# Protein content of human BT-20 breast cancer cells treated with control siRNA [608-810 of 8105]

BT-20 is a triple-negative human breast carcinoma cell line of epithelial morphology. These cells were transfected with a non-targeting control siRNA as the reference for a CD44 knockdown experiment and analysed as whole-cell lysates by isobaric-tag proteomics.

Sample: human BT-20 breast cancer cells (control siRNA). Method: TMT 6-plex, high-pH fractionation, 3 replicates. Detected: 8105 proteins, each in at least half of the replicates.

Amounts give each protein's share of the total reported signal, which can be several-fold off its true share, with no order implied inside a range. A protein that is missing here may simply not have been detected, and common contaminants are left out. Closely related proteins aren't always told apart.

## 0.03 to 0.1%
gene	accession	protein
ABCD3	P28288	ATP-binding cassette sub-family D member 3
ABCF1	Q8NE71	ATP-binding cassette sub-family F member 1
ACSF2	Q96CM8	Medium-chain acyl-CoA ligase ACSF2, mitochondrial
ACTR2	P61160	Actin-related protein 2
ADNP	Q9H2P0	Activity-dependent neuroprotector homeobox protein
AGL	P35573	Glycogen debranching enzyme
AHCTF1	Q8WYP5	Protein ELYS
AMPD2	Q01433	AMP deaminase 2
ANLN	Q9NQW6	Anillin
AP1B1	Q10567	AP-1 complex subunit beta-1
AP2A2	O94973	AP-2 complex subunit alpha-2
AP3B1	O00203	AP-3 complex subunit beta-1
AP3D1	O14617	AP-3 complex subunit delta-1
APEX1	P27695	DNA repair nuclease/redox regulator APEX1
ARF3	P61204	ADP-ribosylation factor 3
ATIC	P31939	Bifunctional purine biosynthesis protein ATIC
C4B	P0C0L5	Complement C4-B
CARS1	P49589	Cysteine--tRNA ligase, cytoplasmic
CDC37	Q16543	Hsp90 co-chaperone Cdc37
CDC42	P60953	Cell division control protein 42 homolog
CDH1	P12830	Cadherin-1
CLCC1	Q96S66	Chloride channel CLIC-like protein 1
CNDP2	Q96KP4	Cytosolic non-specific dipeptidase
COLGALT1	Q8NBJ5	Procollagen galactosyltransferase 1
COMT	P21964	Catechol O-methyltransferase
COX4I1	P13073	Cytochrome c oxidase subunit 4 isoform 1, mitochondrial
CPSF1	Q10570	Cleavage and polyadenylation specificity factor subunit 1
CTNNB1	P35222	Catenin beta-1
CYB5R3	P00387	NADH-cytochrome b5 reductase 3
DCTN1	Q14203	Dynactin subunit 1
DDX18	Q9NVP1	ATP-dependent RNA helicase DDX18
DDX23	Q9BUQ8	Probable ATP-dependent RNA helicase DDX23
DHX30	Q7L2E3	ATP-dependent RNA helicase DHX30
DKC1	O60832	H/ACA ribonucleoprotein complex subunit DKC1
DLG1	Q12959	Disks large homolog 1
DNM1L	O00429	Dynamin-1-like protein
DNMT1	P26358	DNA (cytosine-5)-methyltransferase 1
EBNA1BP2	H7C2Q8	EBNA1 binding protein 2, isoform CRA_d
EHD1	A0A024R571	EH domain-containing protein 1
EIF2S3	P41091	Eukaryotic translation initiation factor 2 subunit 3
EML4	Q9HC35	Echinoderm microtubule-associated protein-like 4
ERLIN2	O94905	Erlin-2
ESYT1	Q9BSJ8	Extended synaptotagmin-1
FKBP10	Q96AY3	Peptidyl-prolyl cis-trans isomerase FKBP10
FLOT1	O75955	Flotillin-1
FUBP1	Q96AE4	Far upstream element-binding protein 1
GALNT2	Q10471	Polypeptide N-acetylgalactosaminyltransferase 2
GLS	O94925	Glutaminase kidney isoform, mitochondrial
GNB2	P62879	Guanine nucleotide-binding protein G(I)/G(S)/G(T) subunit beta-2
GOLGA3	Q08378	Golgin subfamily A member 3
GTPBP4	Q9BZE4	GTP-binding protein 4
HEATR1	Q9H583	HEAT repeat-containing protein 1
HNRNPA0	Q13151	Heterogeneous nuclear ribonucleoprotein A0
HNRNPDL	O14979	Heterogeneous nuclear ribonucleoprotein D-like
HSD17B10	Q99714	3-hydroxyacyl-CoA dehydrogenase type-2
ITGB5	P18084	Integrin beta-5
LAMB1	G3XAI2	Laminin subunit beta-1
LARS1	Q9P2J5	Leucine--tRNA ligase, cytoplasmic
LBR	Q14739	Delta(14)-sterol reductase LBR
LGALS3BP	Q08380	Galectin-3-binding protein
LIMCH1	Q9UPQ0	LIM and calponin homology domains-containing protein 1
LMAN1	P49257	Protein ERGIC-53
LONP2	Q86WA8	Lon protease homolog 2, peroxisomal
LRRFIP1	Q32MZ4	Leucine-rich repeat flightless-interacting protein 1
MAPRE1	Q15691	Microtubule-associated protein RP/EB family member 1
MIA3	Q5JRA6	Transport and Golgi organization protein 1 homolog
MTOR	P42345	Serine/threonine-protein kinase mTOR
NAA15	Q9BXJ9	N-alpha-acetyltransferase 15, NatA auxiliary subunit
NOMO1	A0A087X117	Nodal modulator 1
NUP133	Q8WUM0	Nuclear pore complex protein Nup133
OAT	P04181	Ornithine aminotransferase, mitochondrial
PAFAH1B1	P43034	Platelet-activating factor acetylhydrolase IB subunit beta
PARK7	Q99497	Parkinson disease protein 7
PCBP2	Q15366	Poly(rC)-binding protein 2
PDCD11	Q14690	Protein RRP5 homolog
PDPR	Q8NCN5	Pyruvate dehydrogenase phosphatase regulatory subunit, mitochondrial
PFKL	P17858	ATP-dependent 6-phosphofructokinase, liver type
PLS1	Q14651	Plastin-1
PML	P29590	Protein PML
PNN	Q9H307	Pinin
PNPT1	Q8TCS8	Polyribonucleotide nucleotidyltransferase 1, mitochondrial
PPID	Q08752	Peptidyl-prolyl cis-trans isomerase D
PPP1CC	P36873	Serine/threonine-protein phosphatase PP1-gamma catalytic subunit
PRPF19	Q9UMS4	Pre-mRNA-processing factor 19
PRRC2A	P48634	Protein PRRC2A
PSMA3	P25788	Proteasome subunit alpha type-3
PSMC6	A0A087X2I1	26S protease regulatory subunit 10B
PSMD6	Q15008	26S proteasome non-ATPase regulatory subunit 6
PTBP1	P26599	Polypyrimidine tract-binding protein 1
PTGR1	Q14914	Prostaglandin reductase 1
PTPRF	P10586	Receptor-type tyrosine-protein phosphatase F
RAB14	P61106	Ras-related protein Rab-14
RAB3GAP1	Q15042	Rab3 GTPase-activating protein catalytic subunit
RAB5C	P51148	Ras-related protein Rab-5C
RAB6A	P20340	Ras-related protein Rab-6A
RANGAP1	P46060	Ran GTPase-activating protein 1
RBBP7	Q16576	Histone-binding protein RBBP7
RBM14	Q96PK6	RNA-binding protein 14
RCC2	Q9P258	Protein RCC2
RNF40	O75150	E3 ubiquitin-protein ligase BRE1B
RNH1	P13489	Ribonuclease inhibitor
ROCK1	Q13464	Rho-associated protein kinase 1
RPL11	P62913	Large ribosomal subunit protein uL5
RPL12	P30050	Large ribosomal subunit protein uL11
RPL13A	P40429	Large ribosomal subunit protein uL13
RPL30	P62888	Large ribosomal subunit protein eL30
RPL9	P32969	Large ribosomal subunit protein uL6
RPLP2	P05387	Large ribosomal subunit protein P2
RPS16	P62249	Small ribosomal subunit protein uS9
RPS5	P46782	Small ribosomal subunit protein uS7
RPSA	P08865	Small ribosomal subunit protein uS2
RSF1	Q96T23	Remodeling and spacing factor 1
SACM1L	Q9NTJ5	Phosphatidylinositol-3-phosphatase SAC1
SART1	O43290	U4/U6.U5 tri-snRNP-associated protein 1
SCFD1	Q8WVM8	Sec1 family domain-containing protein 1
SDHB	P21912	Succinate dehydrogenase [ubiquinone] iron-sulfur subunit, mitochondrial
SEC22B	O75396	Vesicle-trafficking protein SEC22b
SEC63	Q9UGP8	Translocation protein SEC63 homolog
SET	Q01105	Protein SET
SFXN1	Q9H9B4	Sideroflexin-1
SLC25A11	Q02978	Mitochondrial 2-oxoglutarate/malate carrier protein
SMARCA4	P51532	SWI/SNF-related matrix-associated actin-dependent regulator of chromatin subfamily A member 4
SNRPD2	P62316	Small nuclear ribonucleoprotein Sm D2
SPTBN2	O15020	Spectrin beta chain, non-erythrocytic 2
SRP68	Q9UHB9	Signal recognition particle subunit SRP68
SRRM2	Q9UQ35	Serine/arginine repetitive matrix protein 2
STMN1	P16949	Stathmin
SUCLA2	Q9P2R7	Succinate--CoA ligase [ADP-forming] subunit beta, mitochondrial
SUGP2	M0R2Z9	SURP and G-patch domain-containing protein 2
SWAP70	Q9UH65	Switch-associated protein 70
TCERG1	O14776	Transcription elongation regulator 1
THOC2	Q8NI27	THO complex subunit 2
TMED2	Q15363	Transmembrane emp24 domain-containing protein 2
TMF1	P82094	TATA element modulatory factor
TMOD3	Q9NYL9	Tropomodulin-3
TNKS1BP1	Q9C0C2	182 kDa tankyrase-1-binding protein
TPM1	P09493	Tropomyosin alpha-1 chain
TPX2	Q9ULW0	Targeting protein for Xklp2
TRMT10C	Q7L0Y3	tRNA methyltransferase 10 homolog C
UBR5	O95071	E3 ubiquitin-protein ligase UBR5
UFL1	O94874	E3 UFM1-protein ligase 1
UGP2	E7EUC7	UTP--glucose-1-phosphate uridylyltransferase
UNC45A	Q9H3U1	Protein unc-45 homolog A
UQCRC2	P22695	Cytochrome b-c1 complex subunit 2, mitochondrial
USP7	Q93009	Ubiquitin carboxyl-terminal hydrolase 7
WFS1	O76024	Wolframin
YWHAG	P61981	14-3-3 protein gamma
ZFR	Q96KR1	Zinc finger RNA-binding protein
ZNF185	O15231	Zinc finger protein 185

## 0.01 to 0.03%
gene	accession	protein
ACADM	Q5T4U5	Acyl-Coenzyme A dehydrogenase, C-4 to C-12 straight chain, isoform CRA_a
ADAM10	O14672	Disintegrin and metalloproteinase domain-containing protein 10
ALDH18A1	P54886	Delta-1-pyrroline-5-carboxylate synthase
ALYREF	E9PB61	THO complex subunit 4
ARHGAP10	A1A4S6	Rho GTPase-activating protein 10
ARPC1B	O15143	Actin-related protein 2/3 complex subunit 1B
BIRC6	Q9NR09	Dual E2 ubiquitin-conjugating enzyme/E3 ubiquitin-protein ligase BIRC6
BSG	P35613	Basigin
CASK	O14936	Peripheral plasma membrane protein CASK
CBR1	P16152	Carbonyl reductase [NADPH] 1
CD44	P16070	CD44 antigen
DHCR24	Q15392	Delta(24)-sterol reductase
DHX16	O60231	Pre-mRNA-splicing factor ATP-dependent RNA helicase DHX16
DLAT	P10515	Dihydrolipoyllysine-residue acetyltransferase component of pyruvate dehydrogenase complex, mitochondrial
DSTN	P60981	Destrin
ECHS1	P30084	Enoyl-CoA hydratase, mitochondrial
EEF1B2	P24534	Elongation factor 1-beta
EMD	P50402	Emerin
FKBP3	Q00688	Peptidyl-prolyl cis-trans isomerase FKBP3
GALNT6	Q8NCL4	Polypeptide N-acetylgalactosaminyltransferase 6
GSR	P00390	Glutathione reductase, mitochondrial
HADH	Q16836	Hydroxyacyl-coenzyme A dehydrogenase, mitochondrial
HERC2	O95714	E3 ubiquitin-protein ligase HERC2
KIF23	Q02241	Kinesin-like protein KIF23
LASP1	Q14847	LIM and SH3 domain protein 1
MCCC1	Q96RQ3	Methylcrotonoyl-CoA carboxylase subunit alpha, mitochondrial
MTA2	O94776	Metastasis-associated protein MTA2
NADK2	Q4G0N4	NAD kinase 2, mitochondrial
NAT10	Q9H0A0	RNA cytidine acetyltransferase
NCOR2	Q9Y618	Nuclear receptor corepressor 2
PBRM1	Q86U86	Protein polybromo-1
PCK2	Q16822	Phosphoenolpyruvate carboxykinase [GTP], mitochondrial
PDXDC1	Q6P996	Pyridoxal-dependent decarboxylase domain-containing protein 1
PPP1R12A	O14974	Protein phosphatase 1 regulatory subunit 12A
PRDX4	Q13162	Peroxiredoxin-4
PSMD12	O00232	26S proteasome non-ATPase regulatory subunit 12
PSPC1	Q8WXF1	Paraspeckle component 1
RAB1A	P62820	Ras-related protein Rab-1A
RCN2	Q14257	Reticulocalbin-2
RPL19	P84098	Large ribosomal subunit protein eL19
RPL24	P83731	Large ribosomal subunit protein eL24
RPL34	P49207	Large ribosomal subunit protein eL34
RPS24	P62847	Small ribosomal subunit protein eS24
SEC62	Q99442	Translocation protein SEC62
SMARCC1	Q92922	SWI/SNF complex subunit SMARCC1
SRP54	P61011	Signal recognition particle subunit SRP54
SSRP1	Q08945	FACT complex subunit SSRP1
STOML2	Q9UJZ1	Stomatin-like protein 2, mitochondrial
TFAM	Q00059	Transcription factor A, mitochondrial
TMPO	P42166	Lamina-associated polypeptide 2, isoform alpha
TOR1AIP1	Q5JTV8	Torsin-1A-interacting protein 1
YWHAQ	P27348	14-3-3 protein theta
ZC3H15	Q8WU90	Zinc finger CCCH domain-containing protein 15
ZC3H18	E7ERS3	Zinc finger CCCH domain-containing protein 18